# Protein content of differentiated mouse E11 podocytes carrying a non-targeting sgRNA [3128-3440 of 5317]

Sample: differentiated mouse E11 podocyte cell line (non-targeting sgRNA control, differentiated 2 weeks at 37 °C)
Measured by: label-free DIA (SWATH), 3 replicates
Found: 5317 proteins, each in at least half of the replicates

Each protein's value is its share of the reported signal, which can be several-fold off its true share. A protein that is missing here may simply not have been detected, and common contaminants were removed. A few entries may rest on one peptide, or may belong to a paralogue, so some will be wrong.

| gene | protein id | description | amount (ppm) | seen in |
| --- | --- | --- | --- | --- |
| Vezf1 | Q5SXC4 | Vascular endothelial zinc finger 1 | 25 | 3/3 |
| Nt5dc2 | A0A2I3BR81 | 5'-nucleotidase domain-containing 2 | 25 | 3/3 |
| Scaf11 | E9PZM7 | SR-related CTD-associated factor 11 | 25 | 3/3 |
| Timm21 | Q8CCM6 | Mitochondrial import inner membrane translocase subunit Tim21 | 25 | 3/3 |
| Ado | Q6PDY2 | 2-aminoethanethiol dioxygenase | 25 | 3/3 |
| Mfn2/Mfn1 | Q80U63 | Mitofusin-2 | 25 | 3/3 |
| Mettl26 | Q9DCS2 | Methyltransferase-like 26 | 25 | 3/3 |
| Smpdl3b | P58242 | Acid sphingomyelinase-like phosphodiesterase 3b | 25 | 3/3 |
| Abcb10 | Q9JI39 | ATP-binding cassette sub-family B member 10, mitochondrial | 25 | 3/3 |
| Mecp2 | Q9Z2D6 | Methyl-CpG-binding protein 2 | 25 | 3/3 |
| Larp4b | Q6A0A2 | La-related protein 4B | 25 | 3/3 |
| Gabarapl2 | P60521 | Gamma-aminobutyric acid receptor-associated protein-like 2 | 25 | 3/3 |
| Ago2 | Q8CJG0 | Protein argonaute-2 | 25 | 3/3 |
| Scyl1 | Q9EQC5 | N-terminal kinase-like protein | 25 | 3/3 |
| Adprs | Q8CG72 | ADP-ribosylhydrolase ARH3 | 25 | 3/3 |
| Slc4a1ap | E9PX68 | Solute carrier family 4 (anion exchanger), member 1, adaptor protein | 25 | 3/3 |
| Morf4l1/Morf4l2 | P60762 | Mortality factor 4-like protein 1 | 25 | 3/3 |
| Ube3c | Q80U95 | Ubiquitin-protein ligase E3C | 25 | 3/3 |
| Ppt1 | O88531 | Palmitoyl-protein thioesterase 1 | 25 | 3/3 |
| Mcur1 | Q9CXD6 | Mitochondrial calcium uniporter regulator 1 | 25 | 3/3 |
| Ngdn | Q9DB96 | Neuroguidin | 25 | 3/3 |
| Adissp | Q9D1K7 | Adipose-secreted signaling protein | 25 | 3/3 |
| Dmap1 | Q9JI44 | DNA methyltransferase 1-associated protein 1 | 24 | 3/3 |
| Pigk | Q9CXY9 | GPI-anchor transamidase | 24 | 3/3 |
| Isca2 | Q9DCB8 | Iron-sulfur cluster assembly 2 homolog, mitochondrial | 24 | 3/3 |
| Swap70 | Q6A028 | Switch-associated protein 70 | 24 | 3/3 |
| Gtf2f2 | Q8R0A0 | General transcription factor IIF subunit 2 | 24 | 3/3 |
| Slc38a2 | Q8CFE6 | Sodium-coupled neutral amino acid symporter 2 | 24 | 3/3 |
| Ogdhl | E9Q7L0 | Oxoglutarate dehydrogenase (succinyl-transferring) | 24 | 3/3 |
| H1-3 | P43277 | Histone H1.3 | 24 | 3/3 |
| Dph2 | Q9CR25 | 2-(3-amino-3-carboxypropyl)histidine synthase subunit 2 | 24 | 3/3 |
| Urod | P70697 | Uroporphyrinogen decarboxylase | 24 | 3/3 |
| Nit1 | Q8VDK1 | Deaminated glutathione amidase | 24 | 3/3 |
| Mccc2 | Q3ULD5 | Methylcrotonoyl-CoA carboxylase beta chain, mitochondrial | 24 | 3/3 |
| Smim20 | D3Z7Q2 | Small integral membrane protein 20 | 24 | 3/3 |
| Met | P16056 | Hepatocyte growth factor receptor | 24 | 3/3 |
| Dnajb12 | Q9QYI4 | DnaJ homolog subfamily B member 12 | 24 | 3/3 |
| Ddx10 | Q80Y44 | Probable ATP-dependent RNA helicase DDX10 | 24 | 3/3 |
| Mrps24 | Q9CQV5 | Small ribosomal subunit protein uS3m | 24 | 3/3 |
| Nol6 | Q8R5K4 | Nucleolar protein 6 | 24 | 3/3 |
| Coq9 | Q8K1Z0 | Ubiquinone biosynthesis protein COQ9, mitochondrial | 24 | 3/3 |
| Ppfia1 | B2RXQ2 | Ppfia1 protein | 24 | 3/3 |
| Dcaf8 | Q8N7N5 | DDB1- and CUL4-associated factor 8 | 24 | 3/3 |
| Golga4 | Q91VW5 | Golgin subfamily A member 4 | 24 | 3/3 |
| Mtrf1l | Q8BJU9 | Peptide chain release factor 1-like, mitochondrial | 24 | 3/3 |
| Polr2j | O08740 | DNA-directed RNA polymerase II subunit RPB11 | 24 | 3/3 |
| Chid1 | Q922Q9 | Chitinase domain-containing protein 1 | 24 | 3/3 |
| Timm10 | P62073 | Mitochondrial import inner membrane translocase subunit Tim10 | 24 | 3/3 |
| Cmtr1 | Q9DBC3 | Cap-specific mRNA (nucleoside-2'-O-)-methyltransferase 1 | 24 | 3/3 |
| Dapk3 | O54784 | Death-associated protein kinase 3 | 24 | 3/3 |
| Mrps31 | Q61733 | Small ribosomal subunit protein mS31 | 24 | 3/3 |
| Qsox1 | Q8BND5 | Sulfhydryl oxidase 1 | 24 | 3/3 |
| Pip5k1a | P70182 | Phosphatidylinositol 4-phosphate 5-kinase type-1 alpha | 24 | 3/3 |
| Sel1l | Q9Z2G6 | Protein sel-1 homolog 1 | 24 | 3/3 |
| Lhfpl6 | Q8BM86 | LHFPL tetraspan subfamily member 6 protein | 24 | 3/3 |
| Naa20 | P61600 | N-alpha-acetyltransferase 20 | 24 | 3/3 |
| Gatad2b | Q8VHR5 | Transcriptional repressor p66-beta | 24 | 3/3 |
| Cdkn1a | P39689 | Cyclin-dependent kinase inhibitor 1 | 24 | 3/3 |
| Txlna | Q6PAM1 | Alpha-taxilin | 24 | 3/3 |
| Strn | O55106 | Striatin | 24 | 3/3 |
| Ddx54 | Q8K4L0 | ATP-dependent RNA helicase DDX54 | 24 | 3/3 |
| Ube2g2 | P60605 | Ubiquitin-conjugating enzyme E2 G2 | 24 | 3/3 |
| Ptprj | Q64455 | Receptor-type tyrosine-protein phosphatase eta | 24 | 3/3 |
| Cnn1 | Q08091 | Calponin-1 | 24 | 3/3 |
| Smarcd2 | Q99JR8 | SWI/SNF-related matrix-associated actin-dependent regulator of chromatin subfamily D member 2 | 24 | 3/3 |
| Ints7 | Q7TQK1 | Integrator complex subunit 7 | 24 | 3/3 |
| Gls2 | Q571F8 | Glutaminase liver isoform, mitochondrial | 24 | 3/3 |
| Znf185 | Q62394 | Zinc finger protein 185 | 24 | 3/3 |
| Retreg3 | Q9CQV4 | Reticulophagy regulator 3 | 24 | 3/3 |
| Cybc1 | Q3TYS2 | Cytochrome b-245 chaperone 1 | 24 | 3/3 |
| Plekhf1 | Q3TB82 | Pleckstrin homology domain-containing family F member 1 | 24 | 3/3 |
| Nabp2 | Q8R2Y9 | SOSS complex subunit B1 | 24 | 3/3 |
| Ppp1r9b | Q6R891 | Neurabin-2 | 24 | 3/3 |
| Dhx36 | Q8VHK9 | ATP-dependent DNA/RNA helicase DHX36 | 24 | 3/3 |
| Cdc23 | Q8BGZ4 | Cell division cycle protein 23 homolog | 24 | 3/3 |
| Cbr3 | Q8K354 | Carbonyl reductase [NADPH] 3 | 24 | 3/3 |
| Q8C3W1 | Q8C3W1 | Uncharacterized protein C1orf198 homolog | 24 | 3/3 |
| Klhdc4 | Q921I2 | Kelch domain-containing protein 4 | 24 | 3/3 |
| Gnaz/Gna11/Gnaq/… | O70443 | Guanine nucleotide-binding protein G(z) subunit alpha | 24 | 3/3 |
| Stx6 | Q9JKK1 | Syntaxin-6 | 24 | 3/3 |
| Brd8 | Q8R3B7 | Bromodomain-containing protein 8 | 24 | 3/3 |
| Ncald | Q91X97 | Neurocalcin-delta | 24 | 3/3 |
| Trip13 | Q3UA06 | Pachytene checkpoint protein 2 homolog | 24 | 3/3 |
| Ash2l | Q91X20 | Set1/Ash2 histone methyltransferase complex subunit ASH2 | 24 | 3/3 |
| Nectin2 | P32507 | Nectin-2 | 24 | 3/3 |
| Pptc7 | Q6NVE9 | Protein phosphatase PTC7 homolog | 24 | 3/3 |
| Rps6ka1/Rps6ka3 | P18653 | Ribosomal protein S6 kinase alpha-1 | 23 | 3/3 |
| Ppm1b | P36993 | Protein phosphatase 1B | 23 | 3/3 |
| Triobp | Q99KW3 | TRIO and F-actin-binding protein | 23 | 3/3 |
| Srgap2/Srgap1 | Q91Z67 | SLIT-ROBO Rho GTPase-activating protein 2 | 23 | 3/3 |
| Trappc4 | Q9ES56 | Trafficking protein particle complex subunit 4 | 23 | 3/3 |
| Slc11a2 | P49282 | Natural resistance-associated macrophage protein 2 | 23 | 3/3 |
| Tulp3 | O88413 | Tubby-related protein 3 | 23 | 3/3 |
| Aatf | Q9JKX4 | Protein AATF | 23 | 3/3 |
| Numbl/Numb | O08919 | Numb-like protein | 23 | 3/3 |
| Ccdc22 | Q9JIG7 | Coiled-coil domain-containing protein 22 | 23 | 3/3 |
| Acsf3 | Q3URE1 | Malonate--CoA ligase ACSF3, mitochondrial | 23 | 3/3 |
| Polr1d | P97304 | DNA-directed RNA polymerases I and III subunit RPAC2 | 23 | 3/3 |
| Ss18 | Q62280 | Protein SSXT | 23 | 3/3 |
| Sptlc2 | P97363 | Serine palmitoyltransferase 2 | 23 | 3/3 |
| Zc3h14 | Q8BJ05 | Zinc finger CCCH domain-containing protein 14 | 23 | 3/3 |
| Carhsp1 | Q9CR86 | Calcium-regulated heat stable protein 1 | 23 | 3/3 |
| Hypk | Q9CR41 | Huntingtin-interacting protein K | 23 | 3/3 |
| IntS13 | Q8QZV7 | Integrator complex subunit 13 | 23 | 3/3 |
| Ppp4r3a | Q6P2K6 | Serine/threonine-protein phosphatase 4 regulatory subunit 3A | 23 | 3/3 |
| Actr1b | Q8R5C5 | Beta-centractin | 23 | 3/3 |
| Cul4a | Q3TCH7 | Cullin-4A | 23 | 3/3 |
| Fam114a1 | Q9D281 | Protein Noxp20 | 23 | 3/3 |
| Rfc1 | P35601 | Replication factor C subunit 1 | 23 | 3/3 |
| Cpt1a | P97742 | Carnitine O-palmitoyltransferase 1, liver isoform | 23 | 3/3 |
| Brd4 | Q9ESU6 | Bromodomain-containing protein 4 | 23 | 3/3 |
| Wwtr1 | Q9EPK5 | WW domain-containing transcription regulator protein 1 | 23 | 3/3 |
| Lman2l | P59481 | VIP36-like protein | 23 | 3/3 |
| Ckap2 | Q3V1H1 | Cytoskeleton-associated protein 2 | 23 | 3/3 |
| Bola2 | Q8BGS2 | BolA-like protein 2 | 23 | 3/3 |
| Ppp4r1 | Q8K2V1 | Serine/threonine-protein phosphatase 4 regulatory subunit 1 | 23 | 3/3 |
| Mbd2 | Q9Z2E1 | Methyl-CpG-binding domain protein 2 | 23 | 3/3 |
| Cebpz | P53569 | CCAAT/enhancer-binding protein zeta | 23 | 3/3 |
| Dhodh | O35435 | Dihydroorotate dehydrogenase (quinone), mitochondrial | 23 | 3/3 |
| Pih1d1 | Q9CQJ2 | PIH1 domain-containing protein 1 | 23 | 3/3 |
| Ppan | Q91YU8 | Suppressor of SWI4 1 homolog | 23 | 3/3 |
| Tmed1 | Q3V009 | Transmembrane emp24 domain-containing protein 1 | 23 | 3/3 |
| Elp3 | Q9CZX0 | Elongator complex protein 3 | 23 | 3/3 |
| Uqcc6 | Q8BTC1 | Ubiquinol-cytochrome c reductase complex assembly factor 6 | 23 | 3/3 |
| Stxbp6 | Q8R3T5 | Syntaxin-binding protein 6 | 23 | 3/3 |
| Gys1 | Q9Z1E4 | Glycogen [starch] synthase, muscle | 23 | 3/3 |
| Esf1 | Q3V1V3 | ESF1 homolog | 23 | 3/3 |
| Sdf4 | Q61112 | 45 kDa calcium-binding protein | 23 | 3/3 |
| Rab31 | Q921E2 | Ras-related protein Rab-31 | 23 | 3/3 |
| Tex264 | E9Q137 | Testis-expressed protein 264 homolog | 23 | 3/3 |
| Astn2 | Q80Z10 | Astrotactin-2 | 23 | 3/3 |
| Stat1 | P42225 | Signal transducer and activator of transcription 1 | 23 | 3/3 |
| Ctif | Q6PEE2 | CBP80/20-dependent translation initiation factor | 23 | 3/3 |
| Srbd1 | Q497V5 | S1 RNA-binding domain-containing protein 1 | 23 | 3/3 |
| Kyat3 | Q71RI9 | Kynurenine--oxoglutarate transaminase 3 | 23 | 3/3 |
| Prim2 | P33610 | DNA primase large subunit | 23 | 3/3 |
| Clasp1/Clasp2 | Q80TV8 | CLIP-associating protein 1 | 23 | 3/3 |
| Rhod | P97348 | Rho-related GTP-binding protein RhoD | 23 | 3/3 |
| Adgrg1 | Q8K209 | Adhesion G-protein coupled receptor G1 | 23 | 3/3 |
| Vps52 | Q8C754 | Vacuolar protein sorting-associated protein 52 homolog | 23 | 3/3 |
| Sil1 | Q9EPK6 | Nucleotide exchange factor SIL1 | 23 | 3/3 |
| Atp1a4 | Q9WV27 | Sodium/potassium-transporting ATPase subunit alpha-4 | 23 | 3/3 |
| Akr7a2 | Q8CG76 | Aflatoxin B1 aldehyde reductase member 2 | 23 | 3/3 |
| Ddx51 | Q6P9R1 | ATP-dependent RNA helicase DDX51 | 23 | 3/3 |
| Ndufaf1 | Q9CWX2 | Complex I intermediate-associated protein 30, mitochondrial | 23 | 3/3 |
| Fbln2 | P37889 | Fibulin-2 | 23 | 3/3 |
| Fto | Q8BGW1 | Alpha-ketoglutarate-dependent dioxygenase FTO | 23 | 3/3 |
| Inppl1 | Q6P549 | Phosphatidylinositol 3,4,5-trisphosphate 5-phosphatase 2 | 23 | 3/3 |
| Numb | Q9QZS3 | Protein numb homolog | 23 | 3/3 |
| Kif14 | L0N7N1 | Kinesin-like protein KIF14 | 23 | 2/3 |
| Kif1b | Q60575 | Kinesin-like protein KIF1B | 23 | 3/3 |
| Bcap29 | Q61334 | B-cell receptor-associated protein 29 | 23 | 3/3 |
| Trip6 | Q9Z1Y4 | Thyroid receptor-interacting protein 6 | 23 | 3/3 |
| Ftsj3 | Q9DBE9 | pre-rRNA 2'-O-ribose RNA methyltransferase FTSJ3 | 23 | 3/3 |
| Utp14a | Q640M1 | U3 small nucleolar RNA-associated protein 14 homolog A | 23 | 3/3 |
| Rpp25l | Q99JH1 | Ribonuclease P protein subunit p25-like protein | 23 | 3/3 |
| Kdsr | Q6GV12 | 3-ketodihydrosphingosine reductase | 23 | 3/3 |
| Commd10 | Q8JZY2 | COMM domain-containing protein 10 | 23 | 3/3 |
| Ppp1r10 | Q80W00 | Serine/threonine-protein phosphatase 1 regulatory subunit 10 | 23 | 3/3 |
| Pigt | Q8BXQ2 | GPI-anchor transamidase component PIGT | 22 | 3/3 |
| Smim7 | Q5RKS2 | Small integral membrane protein 7 | 22 | 3/3 |
| Exoc7 | O35250 | Exocyst complex component 7 | 22 | 3/3 |
| Tmem258 | P61166 | Dolichyl-diphosphooligosaccharide--protein glycosyltransferase subunit TMEM258 | 22 | 3/3 |
| Gpc1 | Q9QZF2 | Glypican-1 | 22 | 3/3 |
| Rtn4ip1 | Q924D0 | NAD(P)H oxidoreductase RTN4IP1, mitochondrial | 22 | 3/3 |
| Gtf3c3 | Q3TMP1 | General transcription factor IIIC, polypeptide 3 | 22 | 3/3 |
| Kras | P32883 | GTPase KRas | 22 | 3/3 |
| Gatd1 | Q8BFQ8 | Glutamine amidotransferase-like class 1 domain-containing protein 1 | 22 | 3/3 |
| Hook3 | Q8BUK6 | Protein Hook homolog 3 | 22 | 3/3 |
| Golga5 | Q9QYE6 | Golgin subfamily A member 5 | 22 | 3/3 |
| Ndc1 | Q8VCB1 | Nucleoporin NDC1 | 22 | 3/3 |
| Lyplal1 | Q3UFF7 | Lysophospholipase-like protein 1 | 22 | 3/3 |
| Pbrm1 | Q8BSQ9 | Protein polybromo-1 | 22 | 3/3 |
| Clpb | Q60649 | Mitochondrial disaggregase | 22 | 3/3 |
| Smad1 | P70340 | Mothers against decapentaplegic homolog 1 | 22 | 3/3 |
| Ints1 | Q6P4S8 | Integrator complex subunit 1 | 22 | 3/3 |
| Prps1l1 | Q8C5R8 | Ribose-phosphate diphosphokinase | 22 | 3/3 |
| Gsk3a/Gsk3b | Q2NL51 | Glycogen synthase kinase-3 alpha | 22 | 3/3 |
| Tbcd | Q8BYA0 | Tubulin-specific chaperone D | 22 | 3/3 |
| Ppp3r1 | Q63810 | Calcineurin subunit B type 1 | 22 | 3/3 |
| Setd2 | E9Q5F9 | Histone-lysine N-methyltransferase SETD2 | 22 | 3/3 |
| Arhgef18 | Q6P9R4 | Rho guanine nucleotide exchange factor 18 | 22 | 3/3 |
| Znf830 | Q8R1N0 | Zinc finger protein 830 | 22 | 3/3 |
| Dohh | Q99LN9 | Deoxyhypusine hydroxylase | 22 | 3/3 |
| Gpkow | Q56A08 | G-patch domain and KOW motifs-containing protein | 22 | 3/3 |
| Gltp | Q9JL62 | Glycolipid transfer protein | 22 | 3/3 |
| Cmtm6 | Q9CZ69 | CKLF-like MARVEL transmembrane domain-containing protein 6 | 22 | 3/3 |
| Prkacb | P68181 | cAMP-dependent protein kinase catalytic subunit beta | 22 | 3/3 |
| Arid2 | E9Q7E2 | AT-rich interactive domain-containing protein 2 | 22 | 3/3 |
| Antxr2 | Q6DFX2 | Anthrax toxin receptor 2 | 22 | 3/3 |
| Rhoa | Q9QUI0 | Transforming protein RhoA | 22 | 3/3 |
| Trmt1l | A2RSY6 | tRNA (guanine(27)-N(2))-dimethyltransferase | 22 | 3/3 |
| Mark2 | Q05512 | Serine/threonine-protein kinase MARK2 | 22 | 3/3 |
| Czib | Q8BHG2 | CXXC motif containing zinc binding protein | 22 | 3/3 |
| Chuk | Q60680 | Inhibitor of nuclear factor kappa-B kinase subunit alpha | 22 | 3/3 |
| Dynll2 | Q9D0M5 | Dynein light chain 2, cytoplasmic | 22 | 3/3 |
| Mettl16 | Q9CQG2 | RNA N(6)-adenosine-methyltransferase METTL16 | 22 | 3/3 |
| Ralgapb | Q8BQZ4 | Ral GTPase-activating protein subunit beta | 22 | 3/3 |
| Dcun1d1 | Q9QZ73 | DCN1-like protein 1 | 22 | 3/3 |
| Ring1/Rnf2 | O35730 | E3 ubiquitin-protein ligase RING1 | 22 | 3/3 |
| D17h6s53e | Q9Z1R4 | Uncharacterized protein C6orf47 homolog | 22 | 3/3 |
| Epb41l1 | Q9Z2H5 | Band 4.1-like protein 1 | 22 | 3/3 |
| Aldoart1 | A6ZI46 | Fructose-bisphosphate aldolase | 22 | 3/3 |
| Ece1 | Q4PZA2 | Endothelin-converting enzyme 1 | 22 | 3/3 |
| Exosc3 | Q7TQK4 | Exosome complex component RRP40 | 22 | 3/3 |
| Exosc2 | Q8VBV3 | Exosome complex component RRP4 | 22 | 3/3 |
| Nsa2 | Q9CR47 | Ribosome biogenesis protein NSA2 homolog | 22 | 3/3 |
| Itsn2 | Q9Z0R6 | Intersectin-2 | 22 | 3/3 |
| Mapkapk2 | P49138 | MAP kinase-activated protein kinase 2 | 22 | 3/3 |
| Epb41l5 | Q8BGS1 | Band 4.1-like protein 5 | 22 | 3/3 |
| Camk1 | Q91YS8 | Calcium/calmodulin-dependent protein kinase type 1 | 22 | 3/3 |
| Ahctf1 | Q8CJF7 | Protein ELYS | 22 | 3/3 |
| Tm7sf3 | Q9CRG1 | Transmembrane 7 superfamily member 3 | 22 | 3/3 |
| Fkbp15 | Q6P9Q6 | FK506-binding protein 15 | 22 | 3/3 |
| Mgat1 | P27808 | Alpha-1,3-mannosyl-glycoprotein 2-beta-N-acetylglucosaminyltransferase | 22 | 3/3 |
| Ehmt2 | Q9Z148 | Histone-lysine N-methyltransferase EHMT2 | 22 | 3/3 |
| Fam177a1 | Q8BR63 | Protein FAM177A1 | 22 | 3/3 |
| Cks2 | P56390 | Cyclin-dependent kinases regulatory subunit 2 | 22 | 3/3 |
| Vasp | P70460 | Vasodilator-stimulated phosphoprotein | 22 | 3/3 |
| Ifi30 | Q9ESY9 | Gamma-interferon-inducible lysosomal thiol reductase | 22 | 3/3 |
| Sytl2 | Q99N50 | Synaptotagmin-like protein 2 | 22 | 3/3 |
| Fam210a | Q8BGY7 | Protein FAM210A | 22 | 3/3 |
| Bacc1 | Q9DCT6 | BPTF-associated chromatin complex component 1 | 22 | 3/3 |
| Slc4a4 | O88343 | Electrogenic sodium bicarbonate cotransporter 1 | 22 | 3/3 |
| Lrch3 | Q8BVU0 | DISP complex protein LRCH3 | 22 | 3/3 |
| Trappc2 | Q9CQP2 | Trafficking protein particle complex subunit 2 | 22 | 3/3 |
| Nup188 | Q6ZQH8 | Nucleoporin NUP188 | 22 | 3/3 |
| Septin5 | Q9Z2Q6 | Septin-5 | 22 | 3/3 |
| Prune1 | Q8BIW1 | Exopolyphosphatase PRUNE1 | 22 | 3/3 |
| Nexn | Q7TPW1 | Nexilin | 22 | 3/3 |
| Peg3 | Q3URU2 | Paternally-expressed gene 3 protein | 22 | 3/3 |
| Chmp2b | Q8BJF9 | Charged multivesicular body protein 2b | 22 | 3/3 |
| Pyroxd2 | Q3U4I7 | Pyridine nucleotide-disulfide oxidoreductase domain-containing protein 2 | 22 | 3/3 |
| Wdr48 | Q8BH57 | WD repeat-containing protein 48 | 22 | 3/3 |
| Kifc1 | Q9QWT9 | Kinesin-like protein KIFC1 | 22 | 3/3 |
| Decr2 | Q9WV68 | Peroxisomal 2,4-dienoyl-CoA reductase [(3E)-enoyl-CoA-producing] | 22 | 3/3 |
| Exosc8 | Q9D753 | Exosome complex component RRP43 | 22 | 3/3 |
| Ripk1 | Q60855 | Receptor-interacting serine/threonine-protein kinase 1 | 22 | 3/3 |
| Golm1 | Q91XA2 | Golgi membrane protein 1 | 22 | 3/3 |
| Osbpl11 | Q8CI95 | Oxysterol-binding protein-related protein 11 | 22 | 3/3 |
| Taok1/Taok3 | Q5F2E8 | Serine/threonine-protein kinase TAO1 | 21 | 3/3 |
| Efl1 | Q8C0D5 | Elongation factor-like GTPase 1 | 21 | 3/3 |
| Q6PIU9 | Q6PIU9 | Uncharacterized protein FLJ45252 homolog | 21 | 3/3 |
| Papss1 | Q60967 | Bifunctional 3'-phosphoadenosine 5'-phosphosulfate synthase 1 | 21 | 3/3 |
| Ccdc134 | Q8C7V8 | Coiled-coil domain-containing protein 134 | 21 | 3/3 |
| Psrc1 | Q9D0P7 | Proline/serine-rich coiled-coil protein 1 | 21 | 3/3 |
| Atxn2 | O70305 | Ataxin-2 | 21 | 3/3 |
| Nsrp1 | Q5NCR9 | Nuclear speckle splicing regulatory protein 1 | 21 | 3/3 |
| Qrsl1 | Q9CZN8 | Glutamyl-tRNA(Gln) amidotransferase subunit A, mitochondrial | 21 | 3/3 |
| Ebna1bp2 | Q9D903 | Probable rRNA-processing protein EBP2 | 21 | 3/3 |
| Zcchc8 | Q9CYA6 | Zinc finger CCHC domain-containing protein 8 | 21 | 3/3 |
| Polr2g | P62488 | DNA-directed RNA polymerase II subunit RPB7 | 21 | 3/3 |
| Pax2/Pax8 | P32114 | Paired box protein Pax-2 | 21 | 3/3 |
| Ccdc12 | Q8R344 | Coiled-coil domain-containing protein 12 | 21 | 3/3 |
| Golga3 | P55937 | Golgin subfamily A member 3 | 21 | 3/3 |
| Dido1 | Q8C9B9 | Death-inducer obliterator 1 | 21 | 3/3 |
| Ppp2r2a | Q6P1F6 | Serine/threonine-protein phosphatase 2A 55 kDa regulatory subunit B alpha isoform | 21 | 3/3 |
| Fzd2 | Q9JIP6 | Frizzled-2 | 21 | 3/3 |
| Surf6 | P70279 | Surfeit locus protein 6 | 21 | 3/3 |
| Elmo2 | Q8BHL5 | Engulfment and cell motility protein 2 | 21 | 3/3 |
| Exosc9 | Q9JHI7 | Exosome complex component RRP45 | 21 | 3/3 |
| Arhgap35 | Q91YM2 | Rho GTPase-activating protein 35 | 21 | 3/3 |
| Ppil3 | Q9D6L8 | Peptidyl-prolyl cis-trans isomerase-like 3 | 21 | 3/3 |
| Wars2 | Q9CYK1 | Tryptophan--tRNA ligase, mitochondrial | 21 | 3/3 |
| Sord | Q64442 | Sorbitol dehydrogenase | 21 | 3/3 |
| Os9 | Q8K2C7 | Protein OS-9 | 21 | 3/3 |
| Dnmt3a | O88508 | DNA (cytosine-5)-methyltransferase 3A | 21 | 3/3 |
| Cwc15 | Q9JHS9 | Spliceosome-associated protein CWC15 homolog | 21 | 3/3 |
| Trpc4/Trpc5 | Q9QUQ5 | Short transient receptor potential channel 4 | 21 | 3/3 |
| Spg7 | Q3ULF4 | Mitochondrial inner membrane m-AAA protease component paraplegin | 21 | 3/3 |
| Uhrf2/Uhrf1 | Q7TMI3 | E3 ubiquitin-protein ligase UHRF2 | 21 | 3/3 |
| Slc25a51 | Q5HZI9 | Mitochondrial nicotinamide adenine dinucleotide transporter SLC25A51 | 21 | 3/3 |
| Nfib | P97863 | Nuclear factor 1 B-type | 21 | 3/3 |
| Smpd1 | Q04519 | Sphingomyelin phosphodiesterase | 21 | 3/3 |
| Vps35l | Q8BWQ6 | VPS35 endosomal protein-sorting factor-like | 21 | 3/3 |
| Derl2 | Q8BNI4 | Derlin-2 | 21 | 3/3 |
| Rbm15b | Q6PHZ5 | Putative RNA-binding protein 15B | 21 | 3/3 |
| Hax1 | O35387 | HCLS1-associated protein X-1 | 21 | 3/3 |
| Mgst3 | Q9CPU4 | Glutathione S-transferase 3, mitochondrial | 21 | 3/3 |
| Trappc1 | Q5NCF2 | Trafficking protein particle complex subunit 1 | 21 | 3/3 |
| Hsd17b11 | Q9EQ06 | Estradiol 17-beta-dehydrogenase 11 | 21 | 3/3 |
| Pfkp | Q9WUA3 | ATP-dependent 6-phosphofructokinase, platelet type | 21 | 3/3 |
| Piezo1 | E2JF22 | Piezo-type mechanosensitive ion channel component 1 | 21 | 3/3 |
| Ddi2 | A2ADY9 | Protein DDI1 homolog 2 | 21 | 3/3 |
| Ube3a | O08759 | Ubiquitin-protein ligase E3A | 21 | 3/3 |
| Slc1a5 | P51912 | Neutral amino acid transporter B(0) | 21 | 3/3 |
| Ift22 | Q9DAI2 | Intraflagellar transport protein 22 homolog | 21 | 3/3 |
| Ythdf1 | P59326 | YTH domain-containing family protein 1 | 21 | 3/3 |
| Pkp3 | Q9QY23 | Plakophilin-3 | 21 | 3/3 |
| Extl3 | Q9WVL6 | Exostosin-like 3 | 21 | 3/3 |
| Ids | Q08890 | Iduronate 2-sulfatase | 21 | 3/3 |
| Nagk | Q9QZ08 | N-acetyl-D-glucosamine kinase | 21 | 3/3 |
| Filip1l | Q6P6L0 | Filamin A-interacting protein 1-like | 21 | 3/3 |
| Mvd | Q99JF5 | Diphosphomevalonate decarboxylase | 21 | 3/3 |
| Gpr107 | Q8BUV8 | Protein GPR107 | 21 | 3/3 |
| Pacsin3 | Q99JB8 | Protein kinase C and casein kinase II substrate protein 3 | 21 | 3/3 |
| Pdcl | Q9DBX2 | Phosducin-like protein | 21 | 3/3 |
| Rbms1 | Q91W59 | RNA-binding motif, single-stranded-interacting protein 1 | 21 | 3/3 |
| Fahd1 | Q8R0F8 | Oxaloacetate tautomerase FAHD1, mitochondrial | 21 | 3/3 |
| Kpna1 | Q60960 | Importin subunit alpha-5 | 21 | 3/3 |
| Gorasp1 | Q91X51 | Golgi reassembly-stacking protein 1 | 21 | 3/3 |
| Bms1 | Q6PGF5 | BMS1 homolog, ribosome assembly protein (Yeast) | 21 | 3/3 |
| Pik3c3 | Q6PF93 | Phosphatidylinositol 3-kinase catalytic subunit type 3 | 21 | 3/3 |
| Msra | Q9D6Y7 | Mitochondrial peptide methionine sulfoxide reductase | 21 | 3/3 |
| Sidt2 | Q8CIF6 | SID1 transmembrane family member 2 | 21 | 3/3 |
| Arhgef12 | Q8R4H2 | Rho guanine nucleotide exchange factor 12 | 21 | 3/3 |
| Trim25 | Q61510 | E3 ubiquitin/ISG15 ligase TRIM25 | 21 | 3/3 |
| Snx7 | Q9CY18 | Sorting nexin-7 | 21 | 3/3 |
| Cacna2d1 | O08532 | Voltage-dependent calcium channel subunit alpha-2/delta-1 | 21 | 3/3 |
| Vasn | Q9CZT5 | Vasorin | 21 | 3/3 |
| Ptpn2 | Q06180 | Tyrosine-protein phosphatase non-receptor type 2 | 21 | 3/3 |
| Ecsit | Q9QZH6 | Evolutionarily conserved signaling intermediate in Toll pathway, mitochondrial | 21 | 3/3 |
| Pfdn4 | Q3UWL8 | Prefoldin subunit 4 | 21 | 3/3 |